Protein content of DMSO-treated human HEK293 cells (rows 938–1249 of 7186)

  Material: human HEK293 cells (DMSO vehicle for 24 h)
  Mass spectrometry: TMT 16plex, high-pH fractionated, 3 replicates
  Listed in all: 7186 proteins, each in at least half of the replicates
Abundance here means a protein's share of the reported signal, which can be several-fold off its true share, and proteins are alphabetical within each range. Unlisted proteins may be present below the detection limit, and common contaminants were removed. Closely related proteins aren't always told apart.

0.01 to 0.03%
  A0A1W2PNV4 – Actin-related protein 2/3 complex subunit 1A
  AARS2
  AASS
  ABCB1
  ABCD3
  ACAA2
  ACOT7
  ACSL4
  ACTL6A
  ACTR1A
  ADNP
  ADSS2
  AFG2A
  AGPS
  AHSA1
  AK3
  AKR1A1
  ALDH2
  ALYREF
  ANAPC1
  ANKFY1
  ANXA3
  ANXA4
  AP1G1
  AP1M1
  AP2M1
  APEH
  API5
  APMAP
  ARHGEF1
  ARHGEF2
  ARPC2
  ATP13A1
  ATP1B3
  ATP6V1C1
  ATRX
  BAG6
  BAZ1A
  BICD2
  BMS1
  BUB1B
  CADM1
  CAPZA1
  CAPZA2
  CBX5
  CCDC124
  CCDC47
  CDC27
  CDC42
  CDC42BPA
  CDC73
  CDK11B
  CDV3
  CEBPZ
  CEMIP2
  CHAF1A
  CHCHD3
  CHERP
  CIP2A
  CKAP2
  CLINT1
  CNP
  CNPY3
  COPG2
  COPS3
  COPS4
  COX4I1
  CSK
  CSNK2A1/CSNK2A3
  CSNK2A2
  CSRP1
  CTNNB1
  CTSD
  CUL5
  DCTN2
  DDOST
  DDX10
  DDX24
  DDX50
  DHX57
  DLGAP5
  DNAAF5
  DNAJA2
  DNAJB11
  DNTTIP2
  DPP3
  DRG1
  DSTN
  DTYMK
  DYNC1I2
  DYNC1LI1
  DYNC2H1
  EBNA1BP2
  EDF1
  EFL1
  EHD4
  EIF1AX/EIF1AY
  EIF2AK2
  EIF3H
  EIF3J
  EIF5
  EPB41
  EPS15
  EPS15L1
  ERBIN
  ERC1
  ERCC6L
  ERO1A
  ESYT2
  ETFB
  EWSR1
  EXOC1
  EXOC2
  FEN1
  FH
  FLOT1
  FXR1
  GNL1
  GNL2
  GPKOW
  GSN
  GSR
  GTF3C4
  H1-10
  H2BC21/H2BC3/H2BC17/…
  HDGFL2
  HEXB
  HMGN1
  HNRNPA0
  HNRNPLL
  HP1BP3
  HPRT1
  HSD17B12
  HTT
  IDH3A
  ILKAP
  IPO9
  IRGQ
  KIF1A
  KIFBP
  KLC1
  KMT2A
  LAMC1
  LARP4B
  LMAN2
  LRRC40
  LTN1
  LUC7L2
  LUC7L3
  LUZP1
  MCMBP
  ME1
  MON2
  MRTO4
  MSH3
  MYO9B
  NAA10
  NAA25
  NACA
  NAPA
  NCAM1
  NDUFV1
  NHERF1
  NKRF
  NOL11
  NSDHL
  NUF2
  NUFIP2
  NUP160
  NUP88
  OGA
  OGDH
  OSBP
  OTUB1
  P4HA1
  PALS2
  PC
  PCBP1
  PDCD5
  PDHA1
  PDXDC1
  PES1
  PFKM
  PI4KA
  PIK3C2A
  PITPNA
  PITPNB
  PLIN3
  PLOD1
  PLXNB2
  PNP
  PPID
  PPIL4
  PPME1
  PPP1R10
  PPP2R2A
  PPP2R5D
  PPP6R3
  PRDX2
  PRKCA
  PRP4K
  PRPF3
  PRPF31
  PRRC2B
  PSMA1
  PSMA5
  PSME3
  PSME4
  PTGES3
  QKI
  RAB11A
  RAB3GAP1
  RABGAP1
  RAC1/RAC2
  RAVER1
  RBM10
  RBM26
  RFC1
  RNF213
  RNH1
  RO60
  RPL18
  RPL18A
  RPL26
  RPL27
  RPL28
  RPL29
  RPS14
  RPS21
  RPS7
  RRM2
  RSF1
  RTF1
  SAFB2
  SAMHD1
  SAMM50
  SARS1
  SCFD1
  SCP2
  SCRIB
  SDHB
  SF1
  SH3GL1
  SHTN1
  SLC12A2
  SLC25A13
  SLC25A24
  SLC4A1AP
  SLTM
  SMARCA1
  SMARCC1
  SMS
  SMU1
  SNRPA
  SNX2
  SNX6
  SPART
  SPECC1L
  SPTBN2
  SRP14
  STAG2
  STAT3
  STMN1
  SUB1
  SUCLG2
  SUPV3L1
  SVIL
  SWAP70
  TBL3
  TIMM44
  TNKS1BP1
  TNPO3
  TOMM40
  TPM1
  TRIP11
  TRIP13
  TRMT1L
  TSR1
  TTLL12
  TUBB6
  TUBGCP2
  TWF1
  TXNRD1
  U2AF1
  UBA3
  UBE2I
  UBR5
  UFD1
  UGP2
  UMPS
  UQCRC1
  USP10
  USP15
  USP47
  UTP4
  VAT1
  VPS13A
  VRK1
  WAPL
  WARS1
  WASHC2A
  WDHD1
  WDR11
  WDR12
  WDR3
  XPOT
  XRCC1
  XRN1
  YTHDF2
  YWHAB
  ZC3H18
  ZNF318